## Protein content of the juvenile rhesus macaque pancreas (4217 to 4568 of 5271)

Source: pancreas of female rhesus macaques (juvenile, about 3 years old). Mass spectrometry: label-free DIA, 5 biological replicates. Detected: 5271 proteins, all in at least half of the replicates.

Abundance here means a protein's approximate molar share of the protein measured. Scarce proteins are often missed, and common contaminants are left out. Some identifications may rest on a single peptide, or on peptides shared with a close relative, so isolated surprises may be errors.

rank	gene or accession	protein name	amount (ppm)	found in
4217	H1-10	H1.10 linker histone	5.3	3/5
4218	EGK_04479	Interferon-induced helicase C domain-containing protein 1	5.3	5/5
4219	NUP43	Nucleoporin 43	5.3	4/5
4220	KANK1	KN motif and ankyrin repeat domains 1	5.3	5/5
4221	XPO5	Exportin-5	5.3	5/5
4222	TBL1X	Transducin beta like 1 X-linked	5.3	5/5
4223	F7CH76		5.3	4/5
4224	UBE2E1	E2 ubiquitin-conjugating enzyme	5.3	3/5
4225	GUCY1A1	Guanylate cyclase soluble subunit alpha-1	5.3	5/5
4226	F7FP28		5.3	5/5
4227	F12	Coagulation factor XII	5.3	4/5
4228	TMEM184C	Transmembrane protein 184C	5.3	3/5
4229	F6W1J6		5.3	4/5
4230	IGF2BP2	Insulin-like growth factor 2 mRNA-binding protein 2	5.3	4/5
4231	PPP4R3A	SMEK homolog 1	5.3	5/5
4232	ITIH5	Inter-alpha-trypsin inhibitor heavy chain 5	5.3	5/5
4233	CHRNE	Acetylcholine receptor subunit epsilon	5.3	5/5
4234	MEA1	Male-enhanced antigen 1	5.3	3/5
4235	EGK_10297	DET1- and DDB1-associated protein 1	5.3	4/5
4236	LOC114670386	Proline dehydrogenase	5.3	5/5
4237	TRIM56	E3 ubiquitin-protein ligase TRIM56	5.3	5/5
4238	APCS	Pentraxin family member	5.2	4/5
4239	FBLIM1	Filamin-binding LIM protein 1	5.2	5/5
4240	TATDN3	Putative deoxyribonuclease TATDN3 isoform 1	5.2	3/5
4241	IL1RAP	Interleukin-1 receptor accessory protein	5.2	5/5
4242	PPIE	Peptidyl-prolyl cis-trans isomerase E	5.2	5/5
4243	RMND1	Required for meiotic nuclear division 1 homolog	5.2	3/5
4244	F6QAX2	Tubulin beta chain	5.2	3/5
4245	DBN1	Drebrin	5.2	5/5
4246	VAC14	Protein VAC14 homolog	5.2	5/5
4247	C2	Complement C2	5.2	5/5
4248	C1QC	Complement C1q C chain	5.2	3/5
4249	MBP	Myelin basic protein	5.2	4/5
4250	EXT1	Exostosin-1	5.2	3/5
4251	DIP2A	Disco interacting A	5.2	5/5
4252	F7GYD1		5.2	3/5
4253	RAB22A	RAB22A, member RAS onco family	5.2	4/5
4254	SYN2	Synapsin II	5.2	5/5
4255	EGK_17385	Complex I intermediate-associated protein 30, mitochondrial	5.2	5/5
4256	PCMTD1	Protein-L-isoaspartate O-methyltransferase domain-containing protein 1	5.2	3/5
4257	EGK_06415	Growth arrest-specific protein 2	5.2	4/5
4258	STK4	Serine/threonine-protein kinase 4	5.2	5/5
4259	B4GALT7	Beta-1,4-galactosyltransferase	5.2	5/5
4260	NELFCD	Negative elongation factor complex member C/D	5.2	5/5
4261	OGA	Protein O-GlcNAcase	5.2	5/5
4262	DOHH	Deoxyhypusine hydroxylase	5.2	5/5
4263	MCUR1	Mitochondrial calcium uniporter regulator 1	5.2	5/5
4264	WDR44	WD repeat-containing protein 44	5.2	5/5
4265	A0A1D5RHC8		5.2	4/5
4266	EGK_11687	Elongator complex protein 6	5.2	5/5
4267	SCYL3	Protein-associating with the carboxyl-terminal domain of ezrin	5.1	5/5
4268	NRP1	Neuropilin	5.1	3/5
4269	A0A1D5QGW4		5.1	5/5
4270	WASHC5	WASH complex subunit 5	5.1	5/5
4271	TSC22D1	TSC22 domain family protein 1	5.1	3/5
4272	PGPEP1	Pyroglutamyl-peptidase I	5.1	4/5
4273	A0A1D5QWW6		5.1	5/5
4274	A0A1D5QGJ6		5.1	4/5
4275	IMP3	U3 small nucleolar ribonucleoprotein protein IMP3	5.1	5/5
4276	PI4KA	Phosphatidylinositol 4-kinase alpha	5.1	5/5
4277	TMEM63A	Transmembrane protein 63A	5.1	5/5
4278	DPY30	Protein dpy-30 homolog	5.1	5/5
4279	CHD6	Chromodomain helicase DNA binding protein 6	5.1	5/5
4280	TAX1BP1	Tax1 binding protein 1	5.1	4/5
4281	NFIA	Nuclear factor 1	5.1	5/5
4282	EGK_12538	ATP-binding cassette sub-family C member 6	5.1	5/5
4283	SH3BP4	SH3 domain-binding protein 4	5.1	4/5
4284	ALDH3B1	Aldehyde dehydrogenase	5.1	4/5
4285	SPINT2	Kunitz-type protease inhibitor 2	5.1	3/5
4286	RAB26	small monomeric GTPase	5.1	4/5
4287	PLEKHA6	Pleckstrin homology domain containing A6	5.1	4/5
4288	TCIRG1	V-type proton ATPase subunit a	5.1	5/5
4289	NOC2L	NOC2 like nucleolar associated transcriptional repressor	5.1	5/5
4290	RPTOR	Regulatory-associated protein of mTOR	5.1	5/5
4291	CACNA2D1	Voltage-dependent calcium channel subunit alpha-2/delta-1	5.1	5/5
4292	METAP1D	Methionine aminopeptidase	5.1	4/5
4293	THTPA	Thiamine-triphosphatase	5.1	4/5
4294	EGK_08755	Cytochrome c oxidase assembly factor 3	5.1	5/5
4295	VPS37C	VPS37C subunit of ESCRT-I	5	4/5
4296	A0A1D5QE17		5	3/5
4297	EGK_17375	Kunitz-type protease inhibitor 1	5	4/5
4298	ELMO1	Engulfment and cell motility 1	5	5/5
4299	F6ZDE9		5	5/5
4300	F6V6S9		5	3/5
4301	ASCC1	Activating signal cointegrator 1 complex subunit 1	5	5/5
4302	NAA30	N-alpha-acetyltransferase 30	5	4/5
4303	F7FDP9		5	3/5
4304	A0A1D5RCN9		5	5/5
4305	F6TKK7		5	5/5
4306	GBP1	Interferon-induced guanylate-binding protein 1	5	4/5
4307	INTS13	Cell cycle regulator Mat89Bb homolog	5	5/5
4308	DAB2	DAB adaptor protein 2	5	3/5
4309	FOXO3	Forkhead box O3	5	5/5
4310	PRKD2	Serine/threonine-protein kinase	5	5/5
4311	SMDT1	Essential MCU regulator, mitochondrial	5	3/5
4312	POLDIP3	Polymerase delta-interacting protein 3	5	5/5
4313	MTMR9	Myotubularin-related protein 9	5	5/5
4314	ASMTL	N-acetylserotonin O-methyltransferase-like protein isoform 1	5	4/5
4315	PLD1	Phospholipase	5	4/5
4316	ERAP1	Aminopeptidase	5	5/5
4317	PUM2	Pumilio RNA binding family member 2	5	4/5
4318	F6VDM0		5	5/5
4319	F7FF32		5	4/5
4320	UBE3C	Ubiquitin-protein ligase E3C	5	5/5
4321	MYCBP2	RCR-type E3 ubiquitin transferase	5	5/5
4322	RRAGC	Ras-related GTP-binding protein	5	5/5
4323	ATRN	Attractin	5	5/5
4324	TSPAN14	Tetraspanin	5	5/5
4325	RAB25	Ras-related protein Rab-25	5	5/5
4326	RPRD1A	Regulation of nuclear pre-mRNA domain-containing protein	5	4/5
4327	TBC1D23	TBC1 domain family member 23	5	4/5
4328	NCEH1	Neutral cholesterol ester hydrolase 1	5	5/5
4329	F6Y2W7	60S ribosomal protein L7-like 1	5	3/5
4330	PRCC	Proline rich mitotic checkpoint control factor	5	4/5
4331	SLC25A40	Mitochondrial glutathione transporter SLC25A40	5	5/5
4332	ZNF22	Zinc finger protein 22	4.9	5/5
4333	F6PN74		4.9	3/5
4334	A0A1D5Q4Y0		4.9	5/5
4335	DENND4A	DENN domain containing 4A	4.9	4/5
4336	A0A1D5QFW4		4.9	4/5
4337	ARL6IP6	ADP-ribosylation factor-like protein 6-interacting protein 6	4.9	4/5
4338	DDX47	RNA helicase	4.9	4/5
4339	HDDC2	HD domain containing 2	4.9	4/5
4340	PCIF1	mRNA (2'-O-methyladenosine-N(6)-)-methyltransferase	4.9	5/5
4341	POSTN	Periostin	4.9	4/5
4342	F7GVN8		4.9	3/5
4343	VPS39	VPS39 subunit of HOPS complex	4.9	5/5
4344	EGK_20134	Serine protease HTRA1	4.9	5/5
4345	NOSTRIN	Nitric oxide synthase trafficking	4.9	4/5
4346	I0FV76		4.9	5/5
4347	SMUG1	Single-strand selective monofunctional uracil DNA glycosylase	4.9	4/5
4348	F6W2W2		4.9	4/5
4349	SCAF4	SR-related CTD associated factor 4	4.9	5/5
4350	ISG15	Ubiquitin-like protein ISG15	4.9	4/5
4351	ZFYVE21	Zinc finger FYVE-type containing 21	4.9	4/5
4352	A0A1D5Q7L2		4.9	5/5
4353	TMEM131	Transmembrane protein 131	4.9	3/5
4354	F7F4P7		4.8	5/5
4355	GIMAP8	GTPase IMAP family member 8	4.8	4/5
4356	RETREG3	Reticulophagy regulator family member 3	4.8	5/5
4357	A0A1D5QX22		4.8	4/5
4358	CERS4	Ceramide synthase 4	4.8	5/5
4359	CCDC126	Coiled-coil domain containing 126	4.8	4/5
4360	TXNDC11	Thioredoxin domain containing 11	4.8	3/5
4361	SETD3	protein-histidine N-methyltransferase	4.8	5/5
4362	FXR2	FMR1 autosomal homolog 2	4.8	4/5
4363	RABEP1	Rab GTPase-binding effector protein 1	4.8	5/5
4364	GATA4	Transcription factor GATA-4	4.8	3/5
4365	F6PIR9		4.8	5/5
4366	G7MVH1		4.8	5/5
4367	EGK_20095	Triacylglycerol lipase	4.8	4/5
4368	A0A1D5Q686		4.8	5/5
4369	A0A1D5QZA0		4.8	3/5
4370	F6UMF0		4.8	4/5
4371	RMC1	Regulator of MON1-CCZ1 complex	4.8	5/5
4372	EGK_00395	Macoilin	4.8	3/5
4373	TUT7	Terminal uridylyl transferase 7	4.8	4/5
4374	ANKLE2	Ankyrin repeat and LEM domain-containing protein 2	4.7	4/5
4375	F6YRM1		4.7	5/5
4376	F6WHG3		4.7	5/5
4377	F6S521		4.7	4/5
4378	SLC12A4	Solute carrier family 12 member 4	4.7	5/5
4379	RAB24	Ras-related protein Rab-24	4.7	5/5
4380	EGK_09527	Serine/threonine-protein phosphatase 4 regulatory subunit 1	4.7	5/5
4381	GALNS	N-acetylgalactosamine-6-sulfatase	4.7	5/5
4382	PKP4	Plakophilin 4	4.7	3/5
4383	FKBP15	peptidylprolyl isomerase	4.7	5/5
4384	QTRT2	Queuine tRNA-ribosyltransferase accessory subunit 2	4.7	4/5
4385	Mamu-DQA1	MHC class II antigen	4.7	5/5
4386	A0A1D5RJA3		4.7	3/5
4387	WDR75	WD repeat-containing protein 75	4.7	5/5
4388	F7FQQ0		4.7	5/5
4389	CDC23	Cyclosome subunit 8	4.7	4/5
4390	EGK_01210	Core Histone H2A/H2B/H3 domain-containing protein	4.7	5/5
4391	NPC1	NPC intracellular cholesterol transporter 1	4.7	5/5
4392	SUPT6H	Transcription elongation factor SPT6	4.7	5/5
4393	PLXNA2	Plexin-A2	4.7	5/5
4394	OGFR	Opioid growth factor receptor	4.7	4/5
4395	A0A1D5QGK5		4.7	4/5
4396	GPAM	Glycerol-3-phosphate acyltransferase 1, mitochondrial	4.7	4/5
4397	A0A1D5Q8T8		4.7	3/5
4398	STRN4	Striatin-4	4.7	4/5
4399	SNCG	Gamma-synuclein	4.7	4/5
4400	CEP152	Centrosomal protein 152	4.7	5/5
4401	A0A1D5Q1T0		4.7	3/5
4402	SLAIN2	SLAIN motif family member 2	4.7	5/5
4403	DNAJC2	DnaJ homolog subfamily C member 2	4.7	4/5
4404	YTHDC2	3'-5' RNA helicase YTHDC2	4.7	5/5
4405	GPKOW	G-patch domain and KOW motifs-containing protein	4.6	4/5
4406	CD163	Scavenger receptor cysteine-rich type 1 protein M130	4.6	4/5
4407	A0A1D5Q9K2		4.6	4/5
4408	GTF3C2	General transcription factor 3C polypeptide 2	4.6	5/5
4409	EGK_09993	Protein FAM31C	4.6	5/5
4410	TEP1	Telomerase protein component 1	4.6	5/5
4411	DDX18	ATP-dependent RNA helicase	4.6	5/5
4412	LIG3	DNA ligase	4.6	5/5
4413	INTS11	Integrator complex subunit 11	4.6	4/5
4414	HYPK	Huntingtin interacting protein K	4.6	3/5
4415	TENT5C	Terminal nucleotidyltransferase 5C	4.6	3/5
4416	F7H3Z3		4.6	5/5
4417	SMARCA5	SWI/SNF related, matrix associated, actin dependent regulator of chromatin, subfamily a, member 5	4.6	5/5
4418	F6VZB6	Laminin G domain-containing protein	4.6	5/5
4419	A0A1D5QN10		4.6	4/5
4420	MED30	Mediator of RNA polymerase II transcription subunit 30	4.6	4/5
4421	EPS8	Epidermal growth factor receptor kinase substrate 8	4.6	3/5
4422	SUCO	SUN domain-containing ossification factor	4.6	4/5
4423	SMNDC1	Survival of motor neuron-related-splicing factor 30	4.6	4/5
4424	WNK2	non-specific serine/threonine protein kinase	4.6	4/5
4425	EGK_14658	E3 ubiquitin-protein ligase PPP1R11	4.6	5/5
4426	MRPS14	28S ribosomal protein S14, mitochondrial	4.6	3/5
4427	SPTB	Spectrin beta chain	4.6	4/5
4428	A0A1D5QUY2		4.6	3/5
4429	DPH2	2-(3-amino-3-carboxypropyl)histidine synthase subunit 2	4.6	4/5
4430	ST14	matriptase	4.6	4/5
4431	INPPL1	Phosphatidylinositol 3,4,5-trisphosphate 5-phosphatase 2	4.6	4/5
4432	PCYOX1L	Prenylcysteine oxidase 1 like	4.6	4/5
4433	OSBPL11	Oxysterol-binding protein	4.6	4/5
4434	CRABP1	Cellular retinoic acid binding protein 1	4.6	5/5
4435	EGK_03885	TBC1 domain family member 30	4.6	4/5
4436	FBXO4	F-box only protein 4	4.5	4/5
4437	MRE11	Double-strand break repair protein	4.5	5/5
4438	TBC1D5	TBC1 domain family member 5	4.5	4/5
4439	A0A1D5Q602		4.5	5/5
4440	GRIPAP1	GRIP1 associated protein 1	4.5	5/5
4441	EGK_04800	E3 ubiquitin-protein ligase RNF25	4.5	4/5
4442	F6S139		4.5	4/5
4443	SCARF2	Kelch-like protein 22	4.5	5/5
4444	TNS2	Tensin-2	4.5	5/5
4445	A0A1D5QRM5		4.5	3/5
4446	CD38	ADP-ribosyl cyclase/cyclic ADP-ribose hydrolase 1	4.5	3/5
4447	THOC6	THO complex subunit 6	4.5	4/5
4448	IRF2BP1	Interferon regulatory factor 2-binding protein 1	4.5	5/5
4449	FABP3	Fatty acid binding protein 3	4.5	4/5
4450	RASA4B	RAS p21 protein activator 4B	4.5	5/5
4451	PPP1R1A	Protein phosphatase 1 regulatory subunit 1A	4.5	4/5
4452	A0A1D5R1J4		4.5	4/5
4453	AAAS	Aladin	4.5	5/5
4454	SERPINI1	Neuroserpin	4.5	5/5
4455	GNL2	Nucleolar GTP-binding protein 2	4.5	4/5
4456	GCC1	GRIP and coiled-coil domain-containing protein 1	4.5	4/5
4457	EGK_10180	Deoxyribonuclease-2-alpha	4.5	5/5
4458	RNF14	E3 ubiquitin-protein ligase RNF14	4.5	5/5
4459	TRAPPC12	Trafficking protein particle complex subunit 12	4.4	5/5
4460	RBBP5	Retinoblastoma-binding protein 5	4.4	3/5
4461	A0A1D5Q9N3		4.4	4/5
4462	HIKESHI	Protein Hikeshi	4.4	4/5
4463	NMRK1	Nicotinamide riboside kinase 1	4.4	3/5
4464	C8A	Complement C8 alpha chain	4.4	5/5
4465	EGK_12814	Copine-2	4.4	4/5
4466	GRN	Progranulin	4.4	5/5
4467	A0A1D5Q7L0		4.4	4/5
4468	NRF1	Nuclear respiratory factor 1	4.4	4/5
4469	C12H2orf76	Chromosome 12 C2orf76 homolog	4.4	5/5
4470	A0A1D5R859		4.4	4/5
4471	A0A1D5R039		4.4	5/5
4472	PCNT	Pericentrin	4.4	5/5
4473	MARK2	Serine/threonine-protein kinase MARK2	4.4	4/5
4474	SPARC	SPARC	4.4	3/5
4475	A0A1D5R0M4		4.4	5/5
4476	A0A1D5R9R3		4.4	4/5
4477	YTHDC1	YTH domain-containing family protein	4.4	4/5
4478	GLUL	Glutamine synthetase	4.4	5/5
4479	PELP1	Proline, glutamate and leucine rich protein 1	4.4	5/5
4480	KIAA2013	KIAA2013	4.4	5/5
4481	CYP4V2	Cytochrome P450 4V2	4.4	4/5
4482	TBC1D22A	TBC1 domain family member 22A	4.4	5/5
4483	CASKIN2	CASK interacting protein 2	4.4	5/5
4484	RHPN2	Rhophilin-2	4.4	5/5
4485	CSNK1G3	non-specific serine/threonine protein kinase	4.4	4/5
4486	APP	Amyloid-beta A4 protein	4.4	4/5
4487	ITSN2	Intersectin 2	4.4	5/5
4488	GLA	Alpha-galactosidase	4.4	5/5
4489	A0A1D5R416		4.4	5/5
4490	SDCBP	Syndecan binding protein	4.4	5/5
4491	RDH5	Biogenesis of lysosome-related organelles complex 1 subunit 1	4.4	4/5
4492	RNF123	E3 ubiquitin-protein ligase RNF123	4.4	4/5
4493	MRPS21	28S ribosomal protein S21, mitochondrial	4.3	5/5
4494	NOP9	NOP9 nucleolar protein	4.3	4/5
4495	A0A1D5R8T9		4.3	5/5
4496	SYP	Synaptophysin	4.3	3/5
4497	NKIRAS2	NF-kappa-B inhibitor-interacting Ras-like protein 2	4.3	3/5
4498	LRPAP1	LDL receptor related protein associated protein 1	4.3	4/5
4499	P2RX4	P2X purinoceptor	4.3	4/5
4500	YY1	YY1 transcription factor	4.3	4/5
4501	STMN4	Stathmin-4	4.3	4/5
4502	A0A1D5QSP8		4.3	5/5
4503	USP16	Ubiquitin carboxyl-terminal hydrolase 16	4.3	3/5
4504	LTBP4	Latent-transforming growth factor beta-binding protein 4	4.3	3/5
4505	MAPK14	Mitogen-activated protein kinase 14	4.3	5/5
4506	MAP3K2	mitogen-activated protein kinase kinase kinase	4.3	3/5
4507	SIN3A	Paired amphipathic helix protein Sin3a	4.3	5/5
4508	CMA1	Chymase	4.3	3/5
4509	PCDH1	Protocadherin 1	4.3	5/5
4510	A0A1D5QGA7		4.3	4/5
4511	A0A1D5Q343		4.3	3/5
4512	GLDN	Gliomedin	4.3	3/5
4513	HDHD3	Haloacid dehalogenase-like hydrolase domain-containing protein 3	4.3	3/5
4514	WDR12	Ribosome biogenesis protein WDR12	4.3	5/5
4515	A0A1D5QTV6		4.3	3/5
4516	EGK_05904	Large ribosomal subunit protein bL21m	4.3	3/5
4517	RSRC1	Arginine and serine rich coiled-coil 1	4.3	4/5
4518	RIOX1	Bifunctional lysine-specific demethylase and histidyl-hydroxylase	4.3	5/5
4519	F6QKR4		4.3	3/5
4520	LSP1	Lymphocyte specific protein 1	4.3	4/5
4521	EEF2K	Eukaryotic elongation factor 2 kinase	4.3	5/5
4522	PALM2AKAP2	PALM2 and AKAP2 fusion	4.2	5/5
4523	THUMPD1	THUMP domain-containing protein 1	4.2	3/5
4524	EIF4E3	Eukaryotic translation initiation factor 4E type 3	4.2	4/5
4525	KNOP1	Lysine rich nucleolar protein 1	4.2	4/5
4526	TFCP2	Transcription factor CP2	4.2	4/5
4527	F7BN69		4.2	5/5
4528	STIM2	Stromal interaction molecule 2	4.2	3/5
4529	DIMT1	rRNA adenine N(6)-methyltransferase	4.2	3/5
4530	VPS13B	Vacuolar protein sorting 13 homolog B	4.2	3/5
4531	ELF1	E74 like ETS transcription factor 1	4.2	4/5
4532	PHF6	PHD finger protein 6	4.2	4/5
4533	A0A1D5Q9D8		4.2	3/5
4534	KDM2A	Lysine demethylase 2A	4.2	4/5
4535	RAI14	Retinoic acid induced 14	4.2	5/5
4536	Mamu-DRB	MHC class II DRB antigen	4.2	3/5
4537	NHSL3	NHS like 3	4.2	4/5
4538	TRMU	Mitochondrial tRNA-specific 2-thiouridylase 1	4.2	3/5
4539	SHANK2	SH3 and multiple ankyrin repeat domains 2	4.2	5/5
4540	GTF2F1	Transcription initiation factor IIF subunit alpha	4.2	5/5
4541	PIK3AP1	Phosphoinositide 3-kinase adapter protein 1	4.2	5/5
4542	EXOSC4	Exosome complex component RRP41	4.2	5/5
4543	EMB	Embigin	4.2	4/5
4544	BPNT2	Golgi-resident adenosine 3',5'-bisphosphate 3'-phosphatase	4.2	3/5
4545	SLC39A5	Solute carrier family 39 member 5	4.2	4/5
4546	F6X927		4.1	3/5
4547	EGK_18609	Uridine diphosphate glucose pyrophosphatase NUDT14	4.1	3/5
4548	F7GVM8		4.1	3/5
4549	A0A1D5QWN5	Ig-like domain-containing protein	4.1	3/5
4550	A0A1D5QR76		4.1	3/5
4551	MAP2K3	mitogen-activated protein kinase kinase	4.1	5/5
4552	H9EV60		4.1	4/5
4553	PALD1	Paladin	4.1	4/5
4554	A0A1D5QJ12		4.1	3/5
4555	A0A1D5R0F8		4.1	4/5
4556	RBMS3	RNA binding motif single stranded interacting protein 3	4.1	5/5
4557	THADA	tRNA (32-2'-O)-methyltransferase regulator THADA	4.1	5/5
4558	SMYD3	Histone-lysine N-methyltransferase SMYD3	4.1	4/5
4559	RFC1	Replication factor C subunit 1	4.1	5/5
4560	A0A1D5Q341		4.1	3/5
4561	MTHFR	Methylenetetrahydrofolate reductase	4.1	5/5
4562	DOCK7	Dedicator of cytokinesis 7	4.1	5/5
4563	CIAO3	Cytosolic iron-sulfur assembly component 3	4.1	3/5
4564	LOC714514	Complement C3	4.1	5/5
4565	LOC100430319	PZP alpha-2-macroglobulin like	4.1	4/5
4566	GANC	Glucosidase alpha, neutral C	4.1	4/5
4567	GTF3C1	Ral transcription factor IIIC subunit 1	4.1	5/5
4568	DCTD	Deoxycytidylate deaminase	4.1	5/5